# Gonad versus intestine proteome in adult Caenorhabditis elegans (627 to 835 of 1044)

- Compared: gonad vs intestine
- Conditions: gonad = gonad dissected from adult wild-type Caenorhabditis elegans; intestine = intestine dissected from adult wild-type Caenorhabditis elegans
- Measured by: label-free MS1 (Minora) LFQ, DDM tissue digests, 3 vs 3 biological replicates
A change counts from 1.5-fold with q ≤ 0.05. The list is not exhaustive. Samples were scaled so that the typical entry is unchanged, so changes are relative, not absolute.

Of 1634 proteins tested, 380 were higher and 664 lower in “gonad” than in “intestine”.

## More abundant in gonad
{"gene": "C02D5.4", "name": "Glutathione S-transferase omega", "fold": "4.5-fold"}
{"gene": "cct-1", "name": "T-complex protein 1 subunit alpha", "fold": "4.4-fold"}
{"gene": "cct-7", "name": "T-complex protein 1 subunit eta", "fold": "4.4-fold"}
{"gene": "CELE_Y65B4A.6", "name": "RNA helicase", "fold": "4.4-fold"}
{"gene": "snu-13", "name": "Small nuclear ribonucleoprotein associated homolog 13", "fold": "4.3-fold"}
{"gene": "mrpl-39", "name": "Mitochondrial Ribosomal Protein, Large", "fold": "4.3-fold"}
{"gene": "cid-1", "name": "RNA uridylyltransferase", "fold": "4.3-fold"}
{"gene": "erfa-3", "name": "Tr-type G domain-containing protein", "fold": "4.3-fold"}
{"gene": "mrpl-48", "name": "Ribosomal_S10 domain-containing protein", "fold": "4.3-fold"}
{"gene": "nol-56", "name": "Nucleolar protein 56", "fold": "4.3-fold"}
{"gene": "vig-1", "name": "HABP4_PAI-RBP1 domain-containing protein", "fold": "4.2-fold"}
{"gene": "prmt-1", "name": "Protein arginine N-methyltransferase 1", "fold": "4.2-fold"}
{"gene": "his-1", "name": "Histone H4", "fold": "4.2-fold"}
{"gene": "dcap-1", "name": "mRNA-decapping enzyme 1", "fold": "4.2-fold"}
{"gene": "snr-7", "name": "Probable small nuclear ribonucleoprotein G", "fold": "4.2-fold"}
{"gene": "gtbp-1", "name": "Ras GTPase-activating protein-binding protein gtbp-1", "fold": "4.1-fold"}
{"gene": "fib-1", "name": "rRNA 2'-O-methyltransferase fibrillarin", "fold": "4.1-fold"}
{"gene": "CELE_M142.5", "name": "AD domain-containing protein", "fold": "4.1-fold"}
{"gene": "aars-2", "name": "Alanine--tRNA ligase, cytoplasmic", "fold": "4.1-fold"}
{"gene": "hmg-1.1", "name": "HMG box domain-containing protein", "fold": "4-fold"}
{"gene": "mrps-31", "name": "Small ribosomal subunit protein mS31", "fold": "4-fold"}
{"gene": "daf-31", "name": "N-alpha-acetyltransferase daf-31", "fold": "4-fold"}
{"gene": "nol-58", "name": "Nop domain-containing protein", "fold": "4-fold"}
{"gene": "akap-1", "name": "KH domain-containing protein akap-1", "fold": "3.9-fold"}
{"gene": "cyn-3", "name": "Peptidyl-prolyl cis-trans isomerase 3", "fold": "3.9-fold"}
{"gene": "eif-1", "name": "SUI1 domain-containing protein", "fold": "3.9-fold"}
{"gene": "uba-1", "name": "UBA_e1_C domain-containing protein", "fold": "3.9-fold"}
{"gene": "clu-1", "name": "Clustered mitochondria protein homolog", "fold": "3.9-fold"}
{"gene": "stl-1", "name": "Stomatin-like protein stl-1", "fold": "3.9-fold"}
{"gene": "npl-4.2", "name": "Nuclear protein localization protein 4 homolog 2", "fold": "3.8-fold"}
{"gene": "gst-28", "name": "Glutathione S-Transferase", "fold": "3.8-fold"}
{"gene": "F08B12.4", "name": "Uncharacterized protein F08B12.4", "fold": "3.8-fold"}
{"gene": "mrps-17", "name": "Small ribosomal subunit protein uS17m", "fold": "3.8-fold"}
{"gene": "hrpr-1", "name": "Heterogeneous nuclear RibonucleoProtein (HnRNP) R homolog", "fold": "3.8-fold"}
{"gene": "ZK1098.4", "name": "Translation initiation factor eIF2B subunit alpha", "fold": "3.8-fold"}
{"gene": "lin-53", "name": "Probable histone-binding protein lin-53", "fold": "3.8-fold"}
{"gene": "mrpl-19", "name": "Large ribosomal subunit protein bL19m", "fold": "3.7-fold"}
{"gene": "nck-1", "name": "NCK (Non-Catalytic region of tyrosine Kinase) adaptor protein family", "fold": "3.7-fold"}
{"gene": "cct-4", "name": "T-complex protein 1 subunit delta", "fold": "3.7-fold"}
{"gene": "snr-6", "name": "Probable small nuclear ribonucleoprotein E", "fold": "3.7-fold"}
{"gene": "ned-8", "name": "Ubiquitin-like protein NEDD8", "fold": "3.7-fold"}
{"gene": "mek-5", "name": "KH domain-containing protein", "fold": "3.7-fold"}
{"gene": "mrps-26", "name": "Mitochondrial Ribosomal Protein, Small", "fold": "3.7-fold"}
{"gene": "mrps-10", "name": "Small ribosomal subunit protein uS10m", "fold": "3.7-fold"}
{"gene": "pfd-3", "name": "Probable prefoldin subunit 3", "fold": "3.7-fold"}
{"gene": "dnc-3", "name": "DyNactin Complex component", "fold": "3.7-fold"}
{"gene": "let-70", "name": "Ubiquitin-conjugating enzyme E2 2", "fold": "3.6-fold"}
{"gene": "gcn-1", "name": "TOG domain-containing protein", "fold": "3.6-fold"}
{"gene": "aly-3", "name": "FoP_duplication domain-containing protein", "fold": "3.6-fold"}
{"gene": "rsp-3", "name": "Probable splicing factor, arginine/serine-rich 3", "fold": "3.6-fold"}
{"gene": "hsp-90", "name": "Heat shock protein 90", "fold": "3.6-fold"}
{"gene": "CELE_F42A10.5", "name": "Protein CDV3 homolog", "fold": "3.6-fold"}
{"gene": "gut-2", "name": "U6 snRNA-associated Sm-like protein LSm2", "fold": "3.6-fold"}
{"gene": "icd-1", "name": "Transcription factor BTF3 homolog", "fold": "3.6-fold"}
{"gene": "cct-8", "name": "T-complex protein 1 subunit theta", "fold": "3.6-fold"}
{"gene": "eif-3.C", "name": "Eukaryotic translation initiation factor 3 subunit C", "fold": "3.5-fold"}
{"gene": "CELE_ZK550.3", "name": "Peptidase_M3 domain-containing protein", "fold": "3.5-fold"}
{"gene": "cct-3", "name": "T-complex protein 1 subunit gamma", "fold": "3.5-fold"}
{"gene": "kin-10", "name": "Casein kinase II subunit beta", "fold": "3.5-fold"}
{"gene": "hip-1", "name": "STI1 domain-containing protein", "fold": "3.5-fold"}
{"gene": "CELE_F32D8.5", "name": "Transmembrane protein 70 homolog, mitochondrial", "fold": "3.5-fold"}
{"gene": "ssb-1", "name": "Sjogren Syndrome antigen B homolog", "fold": "3.5-fold"}
{"gene": "eif-3.j", "name": "Eukaryotic translation initiation factor 3 30 kDa subunit", "fold": "3.5-fold"}
{"gene": "mrpl-28", "name": "39S ribosomal protein L28, mitochondrial", "fold": "3.5-fold"}
{"gene": "dnj-12", "name": "DNaJ domain (Prokaryotic heat shock protein)", "fold": "3.5-fold"}
{"gene": "rbm-3.1", "name": "RRM domain-containing protein", "fold": "3.4-fold"}
{"gene": "imb-3", "name": "Importin N-terminal domain-containing protein", "fold": "3.4-fold"}
{"gene": "T09A5.5", "name": "Uncharacterized protein T09A5.5", "fold": "3.4-fold"}
{"gene": "lev-11", "name": "Tropomyosin isoforms a/b/d/f", "fold": "3.4-fold"}
{"gene": "mbf-1", "name": "HTH cro/C1-type domain-containing protein", "fold": "3.4-fold"}
{"gene": "scpl-4", "name": "Mitochondrial import inner membrane translocase subunit TIM50", "fold": "3.4-fold"}
{"gene": "eif-2alpha", "name": "Eukaryotic translation initiation factor 2 subunit 1", "fold": "3.4-fold"}
{"gene": "tars-1", "name": "Threonine--tRNA ligase, cytoplasmic", "fold": "3.3-fold"}
{"gene": "lsm-7", "name": "Sm domain-containing protein", "fold": "3.3-fold"}
{"gene": "ogdh-2", "name": "Probable 2-oxoadipate dehydrogenase complex component E1 homolog", "fold": "3.3-fold"}
{"gene": "perm-2", "name": "PERMeable eggshell", "fold": "3.3-fold"}
{"gene": "snr-4", "name": "Probable small nuclear ribonucleoprotein Sm D2", "fold": "3.3-fold"}
{"gene": "rnp-4", "name": "RNA-binding protein rnp-4", "fold": "3.3-fold"}
{"gene": "eif-2gamma", "name": "protein-synthesizing GTPase", "fold": "3.2-fold"}
{"gene": "lmn-1", "name": "Lamin-1", "fold": "3.2-fold"}
{"gene": "rsp-6", "name": "Probable splicing factor, arginine/serine-rich 6", "fold": "3.2-fold"}
{"gene": "CELE_F13G3.10", "name": "HYPK_UBA domain-containing protein", "fold": "3.2-fold"}
{"gene": "lonp-1", "name": "Lon protease homolog, mitochondrial", "fold": "3.2-fold"}
{"gene": "snr-3", "name": "Probable small nuclear ribonucleoprotein Sm D1", "fold": "3.2-fold"}
{"gene": "CELE_Y53G8AR.6", "name": "SAP domain-containing protein", "fold": "3.1-fold"}
{"gene": "lsm-3", "name": "U6 snRNA-associated Sm-like protein LSm3", "fold": "3.1-fold"}

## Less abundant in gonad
{"gene": "gpb-1", "name": "Guanine nucleotide-binding protein subunit beta-1", "fold": "6.3-fold"}
{"gene": "anc-1", "name": "Nuclear anchorage protein 1", "fold": "6.3-fold"}
{"gene": "ent-2", "name": "Equilibrative Nucleoside Transporter", "fold": "6.3-fold"}
{"gene": "let-721", "name": "Electron transfer flavoprotein-ubiquinone oxidoreductase, mitochondrial", "fold": "6.2-fold"}
{"gene": "mogs-1", "name": "Mannosyl-oligosaccharide glucosidase", "fold": "6.1-fold"}
{"gene": "nkat-3", "name": "Aminotran_1_2 domain-containing protein", "fold": "6.1-fold"}
{"gene": "pyc-1", "name": "Pyruvate carboxylase 1", "fold": "6.1-fold"}
{"gene": "CELE_F56A11.5", "name": "MOSC domain-containing protein", "fold": "6-fold"}
{"gene": "vha-20", "name": "Vacuolar H ATPase", "fold": "6-fold"}
{"gene": "eat-6", "name": "Sodium/potassium-transporting ATPase subunit alpha", "fold": "5.9-fold"}
{"gene": "tba-7", "name": "Tubulin alpha chain", "fold": "5.9-fold"}
{"gene": "hsp-17", "name": "SHSP domain-containing protein", "fold": "5.9-fold"}
{"gene": "CELE_R151.2", "name": "ribose-phosphate diphosphokinase", "fold": "5.9-fold"}
{"gene": "CELE_R53.5", "name": "Peroxiredoxin-like 2 activated in M-CSF stimulated monocytes", "fold": "5.9-fold"}
{"gene": "atln-1", "name": "GB1/RHD3-type G domain-containing protein", "fold": "5.9-fold"}
{"gene": "maph-1.1", "name": "Microtubule-associated protein homolog maph-1.1", "fold": "5.8-fold"}
{"gene": "CELE_Y82E9BR.16", "name": "MFS domain-containing protein", "fold": "5.7-fold"}
{"gene": "CELE_F49E2.5", "name": "Nucleolar protein 16", "fold": "5.7-fold"}
{"gene": "CELE_R31.2", "name": "ANK_REP_REGION domain-containing protein", "fold": "5.6-fold"}
{"gene": "mpdu-1", "name": "Mannose-P-dolichol utilization defect 1 protein homolog", "fold": "5.6-fold"}
{"gene": "cox-6c", "name": "COX6C domain-containing protein", "fold": "5.6-fold"}
{"gene": "mmcm-1", "name": "Probable methylmalonyl-CoA mutase, mitochondrial", "fold": "5.6-fold"}
{"gene": "gdh-1", "name": "Glutamate dehydrogenase", "fold": "5.5-fold"}
{"gene": "crt-1", "name": "Calreticulin", "fold": "5.5-fold"}
{"gene": "unc-43", "name": "Calcium/calmodulin-dependent protein kinase type II", "fold": "5.4-fold"}
{"gene": "CELE_W10C8.5", "name": "arginine kinase", "fold": "5.4-fold"}
{"gene": "sdha-1", "name": "Succinate dehydrogenase [ubiquinone] flavoprotein subunit, mitochondrial", "fold": "5.4-fold"}
{"gene": "CELE_Y71F9AL.9", "name": "CUE domain-containing protein", "fold": "5.3-fold"}
{"gene": "kat-1", "name": "Acetyl-CoA acetyltransferase homolog, mitochondrial", "fold": "5.3-fold"}
{"gene": "lmtr-2", "name": "Ragulator complex protein LAMTOR2 homolog", "fold": "5.3-fold"}
{"gene": "CELE_ZK1055.7", "name": "Protein F37C4.5", "fold": "5.2-fold"}
{"gene": "iff-2", "name": "Eukaryotic translation initiation factor 5A-2", "fold": "5.2-fold"}
{"gene": "arl-1", "name": "ADP-ribosylation factor-like protein 1", "fold": "5.2-fold"}
{"gene": "CELE_T21H3.1", "name": "Lipase_3 domain-containing protein", "fold": "5.2-fold"}
{"gene": "B0416.5", "name": "Uncharacterized protein B0416.5", "fold": "5.2-fold"}
{"gene": "K05C4.2", "name": "Protein jagunal homolog", "fold": "5.2-fold"}
{"gene": "cdkr-3", "name": "CDK5RAP3 protein homolog", "fold": "5.1-fold"}
{"gene": "pcca-1", "name": "Propionyl-CoA carboxylase alpha chain, mitochondrial", "fold": "5.1-fold"}
{"gene": "cpr-5", "name": "Cathepsin B-like cysteine proteinase 5", "fold": "5.1-fold"}
{"gene": "cts-1", "name": "Probable citrate synthase, mitochondrial", "fold": "5-fold"}
{"gene": "CELE_F02E9.1", "name": "Vacuolar ATPase assembly protein VMA22", "fold": "5-fold"}
{"gene": "enpl-1", "name": "Endoplasmin homolog", "fold": "5-fold"}
{"gene": "spcs-1", "name": "Signal peptidase complex subunit 1", "fold": "5-fold"}
{"gene": "dnj-1", "name": "DnaJ homolog subfamily B member 1", "fold": "5-fold"}
{"gene": "CELE_F46H5.7", "name": "AMPK1_CBM domain-containing protein", "fold": "4.9-fold"}
{"gene": "ivd-1", "name": "Isovaleryl-CoA dehydrogenase, mitochondrial", "fold": "4.9-fold"}
{"gene": "acdh-12", "name": "Acyl CoA DeHydrogenase", "fold": "4.8-fold"}
{"gene": "pyr-1", "name": "Multifunctional protein pyr-1", "fold": "4.8-fold"}
{"gene": "F37H8.5", "name": "GILT-like protein F37H8.5", "fold": "4.7-fold"}
{"gene": "tmem-120", "name": "TMEM (Human TransMEMbrane protein) homolog", "fold": "4.6-fold"}
{"gene": "C33F10.14", "name": "Semialdhyde_dh domain-containing protein", "fold": "4.6-fold"}
{"gene": "CELE_Y45G5AL.1", "name": "Late endosomal/lysosomal adaptor and MAPK and MTOR activator 1", "fold": "4.5-fold"}
{"gene": "vps-20", "name": "Related to yeast Vacuolar Protein Sorting factor", "fold": "4.5-fold"}
{"gene": "CELE_F38A1.8", "name": "SRP54 domain-containing protein", "fold": "4.4-fold"}
{"gene": "B0250.5", "name": "Probable 3-hydroxyisobutyrate dehydrogenase, mitochondrial", "fold": "4.4-fold"}
{"gene": "unc-18", "name": "Acetylcholine regulator unc-18", "fold": "4.3-fold"}
{"gene": "vpr-1", "name": "Major sperm protein", "fold": "4.3-fold"}
{"gene": "C15H9.9", "name": "Protein sleepless", "fold": "4.3-fold"}
{"gene": "nra-2", "name": "Nicalin", "fold": "4.3-fold"}
{"gene": "cyn-5", "name": "Peptidyl-prolyl cis-trans isomerase 5", "fold": "4.2-fold"}
{"gene": "pdi-3", "name": "Protein disulfide-isomerase", "fold": "4.2-fold"}
{"gene": "hadb-1", "name": "Probable 3-ketoacyl-CoA thiolase", "fold": "4.2-fold"}
{"gene": "pccb-1", "name": "Propionyl Coenzyme A Carboxylase Beta subunit", "fold": "4.2-fold"}
{"gene": "sar-1", "name": "Small COPII coat GTPase SAR1", "fold": "4.2-fold"}
{"gene": "tag-131", "name": "Neuferricin homolog", "fold": "4.2-fold"}
{"gene": "mce-1", "name": "Mitochondrial methylmalonyl-CoA epimerase", "fold": "4.1-fold"}
{"gene": "ogdh-1", "name": "2-oxoglutarate dehydrogenase, mitochondrial", "fold": "4.1-fold"}
{"gene": "mai-2", "name": "ATPase inhibitor mai-2, mitochondrial", "fold": "4-fold"}
{"gene": "4D656", "name": "Endoplasmic reticulum transmembrane protein", "fold": "3.9-fold"}
{"gene": "ivns-1", "name": "BTB domain-containing protein", "fold": "3.9-fold"}
{"gene": "got-2.2", "name": "Aspartate aminotransferase", "fold": "3.8-fold"}
{"gene": "dif-1", "name": "Protein dif-1", "fold": "3.8-fold"}
{"gene": "coq-6", "name": "Ubiquinone biosynthesis monooxygenase COQ6, mitochondrial", "fold": "3.8-fold"}
{"gene": "dpyd-1", "name": "Dihydropyrimidine dehydrogenase [NADP(+)]", "fold": "3.8-fold"}
{"gene": "odr-4", "name": "Odorant response abnormal protein 4", "fold": "3.7-fold"}
{"gene": "sel-9", "name": "Suppressor/enhancer of lin-12 protein 9", "fold": "3.7-fold"}
{"gene": "ctc-1", "name": "Cytochrome c oxidase subunit 1", "fold": "3.7-fold"}
{"gene": "CELE_Y116A8C.30", "name": "NADH dehydrogenase [ubiquinone] 1 alpha subcomplex subunit 12", "fold": "3.7-fold"}
{"gene": "stt-3", "name": "Dolichyl-diphosphooligosaccharide--protein glycosyltransferase subunit stt-3", "fold": "3.6-fold"}
{"gene": "spp-14", "name": "Saposin B-type domain-containing protein", "fold": "3.6-fold"}
{"gene": "CELE_F44E7.9", "name": "Rab5-interacting protein", "fold": "3.6-fold"}
{"gene": "ostd-1", "name": "Dolichyl-diphosphooligosaccharide--protein glycosyltransferase subunit 2", "fold": "3.6-fold"}
{"gene": "CELE_R06C1.4", "name": "RRM domain-containing protein", "fold": "3.5-fold"}
{"gene": "marb-1", "name": "Isochorismatase domain-containing protein", "fold": "3.5-fold"}
{"gene": "arf-1", "name": "ADP-ribosylation factor 1-like 2", "fold": "3.5-fold"}

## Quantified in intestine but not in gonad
{"symbol": "inx-17", "name": "Innexin-17", "replicates_detected": "3/3"}
{"symbol": "lys-2", "name": "Lysozyme-like protein 2", "replicates_detected": "3/3"}
{"symbol": "CELE_T04B8.5", "name": "Solute carrier family 12 member 9", "replicates_detected": "3/3"}
{"symbol": "cest-10", "name": "COesterase domain-containing protein", "replicates_detected": "3/3"}
{"symbol": "ttm-1", "name": "Zinc transporter ttm-1", "replicates_detected": "3/3"}
{"symbol": "CELE_Y51A2D.18", "name": "MFS domain-containing protein", "replicates_detected": "3/3"}
{"symbol": "hyl-2", "name": "Ceramide synthase hyl-2", "replicates_detected": "3/3"}
{"symbol": "nspg-9", "name": "Nematode Specific Peptide family", "replicates_detected": "3/3"}
{"symbol": "yif-1", "name": "Protein YIF1", "replicates_detected": "3/3"}
{"symbol": "C10G8.8", "name": "HABP4_PAI-RBP1 domain-containing protein", "replicates_detected": "3/3"}
{"symbol": "cdr-1", "name": "CaDmium Responsive", "replicates_detected": "3/3"}
{"symbol": "CELE_E02H9.3", "name": "Peptidase M23", "replicates_detected": "3/3"}
{"symbol": "acl-4", "name": "PlsC domain-containing protein", "replicates_detected": "3/3"}
{"symbol": "CELE_Y39A1A.22", "name": "Xenotropic and polytropic retrovirus receptor 1 homolog", "replicates_detected": "3/3"}
{"symbol": "ver-3", "name": "Tyrosine-protein kinase receptor ver-3", "replicates_detected": "3/3"}
{"symbol": "mtp-18", "name": "Mitochondrial fission process protein 1", "replicates_detected": "3/3"}
{"symbol": "tax-6", "name": "Serine/threonine-protein phosphatase 2B catalytic subunit", "replicates_detected": "3/3"}
{"symbol": "cyp-25a1", "name": "CYtochrome P450 family", "replicates_detected": "3/3"}
{"symbol": "spin-1", "name": "MFS domain-containing protein", "replicates_detected": "3/3"}
{"symbol": "C24A3.4", "name": "Alpha-methylacyl-CoA racemase", "replicates_detected": "3/3"}
{"symbol": "cdf-2", "name": "Cation Diffusion Facilitator family", "replicates_detected": "3/3"}
{"symbol": "CELE_T06A1.5", "name": "Glycosyltransferase family 92 protein", "replicates_detected": "3/3"}
{"symbol": "CELE_R08B4.3", "name": "Protein yippee-like", "replicates_detected": "3/3"}
{"symbol": "let-413", "name": "Protein Scribble homolog let-413", "replicates_detected": "3/3"}
{"symbol": "daf-36", "name": "Cholesterol 7-desaturase", "replicates_detected": "3/3"}
{"symbol": "alg-1", "name": "Protein argonaute", "replicates_detected": "3/3"}
{"symbol": "cest-2.1", "name": "COesterase domain-containing protein", "replicates_detected": "3/3"}
{"symbol": "cest-17", "name": "Carboxylic ester hydrolase", "replicates_detected": "3/3"}
{"symbol": "nkat-1", "name": "Aminotran_1_2 domain-containing protein", "replicates_detected": "3/3"}
{"symbol": "suox-1", "name": "sulfite oxidase", "replicates_detected": "3/3"}
{"symbol": "T19C3.4", "name": "Uncharacterized protein T19C3.4", "replicates_detected": "3/3"}
{"symbol": "erv-46", "name": "Endoplasmic Reticulum-Golgi Intermediate compartment", "replicates_detected": "3/3"}
{"symbol": "alh-11", "name": "Aldedh domain-containing protein", "replicates_detected": "3/3"}
{"symbol": "cpt-1", "name": "carnitine O-palmitoyltransferase", "replicates_detected": "3/3"}
{"symbol": "C18C4.7", "name": "Golgin-84", "replicates_detected": "3/3"}
{"symbol": "slc-30a9", "name": "Proton-coupled zinc antiporter SLC30A9, mitochondrial", "replicates_detected": "3/3"}
{"symbol": "scav-6", "name": "SCAVenger receptor (CD36 family) related", "replicates_detected": "3/3"}
{"symbol": "clec-57", "name": "C-type LECtin", "replicates_detected": "3/3"}